# Homo sapiens Inositol-trisphosphate 3-kinase A (ITPKA)

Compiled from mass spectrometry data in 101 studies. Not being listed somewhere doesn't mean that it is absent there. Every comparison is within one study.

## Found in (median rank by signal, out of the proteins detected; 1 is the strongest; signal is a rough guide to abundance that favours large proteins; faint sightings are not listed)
medulla oblongata | #840 of 2900 (1 study)
Purkinje cells | #920 of 3400 (1 study)
premotor cortex | #980 of 3700 (1 study)
prefrontal cortex | #1500 of 8500 (1 study)
perirhinal cortex | #1300 of 4900 (1 study)
temporal lobe | #1200 of 3800 (1 study)
entorhinal cortex | #1400 of 4800 (1 study)
temporal cortex | #1500 of 4800 (2 studies, 1100 to 1800)
CA1 region of hippocampus | #1600 of 5300 (1 study)
cerebral cortex | #1600 of 5500 (5 studies, 1300 to 3100)
parietal cortex | #1400 of 3700 (1 study)
white matter | #2000 of 6900 (1 study)
middle temporal gyrus | #1500 of 3200 (1 study)
hippocampus | #1700 of 4200 (3 studies, 1700 to 1800)
motor cortex | #1600 of 3000 (1 study)
frontal cortex | #1800 of 3700 (3 studies, 1500 to 2800)
sensorimotor cortex | #1700 of 3200 (1 study)
Caco-2 cells | #2400 of 6000 (2 studies, 2300 to 2500)
jejunal enterocytes | #2400 of 6200 (1 study)
jejunal mucosa | #2700 of 6400 (1 study)
brain | #2400 of 4700 (3 studies, 1600 to 3700)
SW480 cells | #3100 of 7700 (4 studies, 2400 to 4400)
cerebellum | #2200 of 3800 (3 studies, 890 to 2500)
HepG2 cells | #3100 of 7400 (14 studies, middle half 2600 to 3800)
jejunal enteroids | #3000 of 6700 (1 study)
Huh7 cells (Homo sapiens with MERS coronavirus) | #3200 of 6900 (1 study)
Huh7 cells (Homo sapiens with SARS coronavirus) | #3300 of 6500 (1 study)
occipital cortex | #2600 of 3800 (1 study)
K562 cells | #3500 of 7200 (10 studies, middle half 3000 to 3900)
Huh7 cells | #3800 of 8200 (5 studies, 2800 to 4800)
intestinal organoid monolayers (Homo sapiens with microbial community) | #3400 of 6300 (1 study)
Huh7 cells (Homo sapiens with Severe acute respiratory syndrome coronavirus 2) | #3900 of 7600 (1 study)
glioma stem cells | #3900 of 7000 (1 study)
U937 cells | #4000 of 7300 (1 study)
RKO cells | #3800 of 6300 (2 studies, 3200 to 4400)
cancer cell lines | #4100 of 7300 (1 study)
dentate gyrus | #3400 of 4900 (1 study)
HCCLM3 cells | #3700 of 5800 (1 study)
colon goblet cells | #4000 of 6800 (1 study)
induced hepatocytes | #3900 of 5900 (1 study)
U-87 MG cells | #4700 of 7900 (2 studies, 4300 to 5200)
KM12 cells | #4400 of 6700 (1 study)
293T cells | #4800 of 7600 (1 study)
enteroids | #4400 of 6300 (1 study)
293T cells (Homo sapiens with Severe acute respiratory syndrome coronavirus 2) | #4800 of 7600 (1 study)
mesenchymal stem cells | #4600 of 6800 (1 study)
HEK293 cells | #5600 of 9900 (2 studies, 5100 to 6100)
renal proximal tubular epithelial cells | #4900 of 7500 (1 study)
HT-29 cells | #5000 of 7500 (1 study)
SW1463 cells | #5400 of 8600 (1 study)
renal proximal tubular epithelial cells (Homo sapiens with BK polyomavirus) | #5100 of 7500 (1 study)
HAP1 cells | #5300 of 8000 (4 studies, 4700 to 6400)
HCT116 cells | #5900 of 9700 (2 studies, 5500 to 6300)
LS1034 cells | #5400 of 7900 (1 study)
lung | #5700 of 8800 (1 study)
Merkel cell carcinoma xenograft tumor (Homo sapiens with Mus musculus) | #6300 of 11000 (1 study)
NALM-6 cells | #5600 of 8100 (1 study)
1321N1 cells | #6800 of 11000 (1 study)
MDA-MB-231 cells | #6500 of 9400 (1 study)

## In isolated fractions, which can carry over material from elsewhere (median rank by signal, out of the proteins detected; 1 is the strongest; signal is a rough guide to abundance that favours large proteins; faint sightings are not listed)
Huh7 cells, cytoplasm | #970 of 5700 (1 study)
cerebral cortex, synaptoneurosomes | #1200 of 5400 (1 study)
angular gyrus, sarkosyl-insoluble fraction | #1700 of 7500 (1 study)

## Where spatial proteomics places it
actin cytoskeleton, cytosol | HEK293 cells
plasma membrane (UniProt gives cytoplasm and cytoskeleton) | HEK293 cells

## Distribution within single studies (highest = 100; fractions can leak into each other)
MDA-MB-453 cells 100, MDA-MB-231 cells 73, SUM185PE cells 59, HCC1937 cells 53, down to HCC2157 cells 37
NALM-16 cells 100, ALL-PO cells 59, MHH-CALL-2 cells 45, NALL-1 cells 45, down to MOLT-17 cells 12
Hep3B cells 100, HepG2 cells 98, Huh7 cells 98, HuH-6 cells 69, down to SNU-387 cells 4
K562 cells 100, LPS141 cells 16, SK-MEL-147 cells 14, Jurkat cells 14, down to BLM cells 10
Hep3B cells 100, Huh7 cells 98, HepG2 cells 98, Huh-6 cells 69, down to PH5CM-LTb1 cells 2

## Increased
differentiated epithelial cells of human colon organoids grown in vitro vs stem cells of human colon organoids grown in vitro | differentiated cells vs stem cells | 1.5-fold (n=3)
human DU145 prostate cancer cells | GC7 vs untreated | 1.8-fold (n=3)
NP-40-insoluble fraction of human IMR90 lung fibroblasts | replicative senescent vs proliferative, both ATP-supplemented | quantified only in Senescent ATP (n=4)
proliferative early-passage human IMR90 lung fibroblasts | serum starvation (0.01% FBS, 1 day) vs complete medium | 2.2-fold (n=3)
human IMR90 lung fibroblasts | replicative senescence vs proliferative | 1.8-fold (n=4)
induced hepatocytes differentiated from human iPSCs in culture vs human induced pluripotent stem cells | induced hepatocytes vs iPSCs, both control | quantified only in iHep control (n=5)
H9 human embryonic stem cells differentiating into induced neurons by NGN2 induction | day 1 vs day 0 of neuronal differentiation | 2.2-fold (n=2)
H9 human embryonic stem cells differentiating into induced neurons by NGN2 induction | day 2 vs day 0 of neuronal differentiation | 2.9-fold (n=2)
H9 human embryonic stem cells differentiating into induced neurons by NGN2 induction | day 6 vs day 0 of neuronal differentiation | 1.6-fold (n=2)
H9 human embryonic stem cells differentiating into induced neurons by NGN2 induction | day 12 vs day 0 of neuronal differentiation | 1.7-fold (n=2)
human Ff-I01 iPSCs differentiated into hepatocyte-like cells in 2D culture | day 11 of differentiation vs day 0 iPSCs | 5.6-fold (n=3)
human Ff-I01 iPSCs differentiated into hepatocyte-like cells in 2D culture | day 13 of differentiation vs day 0 iPSCs | 26-fold (n=3)
human Ff-I01 iPSCs differentiated into hepatocyte-like cells in 2D culture | day 17 of differentiation vs day 0 iPSCs | 75-fold (n=2)
human Ff-I01 iPSCs differentiated into hepatocyte-like cells in 2D culture | day 21 of differentiation vs day 0 iPSCs | 59-fold (n=3)
soluble nuclear fraction of human MB135 myoblasts with inducible PABPN1 Ala16 | doxycycline-induced expanded PABPN1 (Ala16) vs vehicle | 3.3-fold (n=3)
human U251 glioblastoma cells under continuous temozolomide treatment | temozolomide for 3 days vs untreated | 1.5-fold (n=5)

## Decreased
frontal cortex tissue homogenates from human donors | cerebral amyloid angiopathy vs non-demented controls (Braak 0-3) | quantified only in Control (n=5)
patient-derived GNS166 glioma stem cells cultured as adherent neural stem cell cultures | 5 µM FRB44 vs untreated | 1.6-fold (n=4)
human HCT116 colorectal cancer cells | BRG1 knockout after 8 months vs early time point | 1.3-fold (n=2)
human K562 leukemia cells | CDS2 knockout vs control sgRNA | 1.5-fold (n=4)
lysosomes isolated by Lyso-IP from human K562 CRISPRi cells (total lysosomal extract) | ATP6V1E1 knockdown vs non-targeting control | 3.5-fold (n=3)
human LX-2 hepatic stellate cell line lysates | TGF-β1 vs untreated | 1.7-fold (n=6)
laser-microdissected grey matter of temporal cortex from human post-mortem brain | semantic dementia vs non-demented controls | 2.1-fold (n=22)
post-mortem middle temporal lobe grey matter from human donors | early-onset Alzheimer's disease vs age-matched cognitively unimpaired younger controls | 1.5-fold (n=11)

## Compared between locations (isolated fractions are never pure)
Homo sapiens | HepG2 cells vs PH5CH hepatocytes | 17-fold higher (n=3)

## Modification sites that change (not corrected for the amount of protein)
S180 phosphorylation (P23677): human PANC-1 pancreatic carcinoma cells | vvDD-IL2 vaccinia virus infection vs mock | 1.5-fold lower (n=4)
S180 phosphorylation (P23677): human SW-480 colorectal adenocarcinoma cells | LB-100 (4 µM, 12 h) vs untreated | 2.2-fold higher (n=4)
S20 phosphorylation (P23677): human cardiac myocytes (HCM) in culture | 10% serum (10 min) vs untreated | 3.8-fold lower (n=4)
S20 phosphorylation (P23677): human pancreatic ductal adenocarcinoma cells | copanlisib plus subasumstat (24 h) vs vehicle control (24 h) | 1.5-fold lower (n=3)
S95 phosphorylation (P23677): human DLD-1 cells | 10% serum (10 min) vs untreated | 1.8-fold higher (n=4)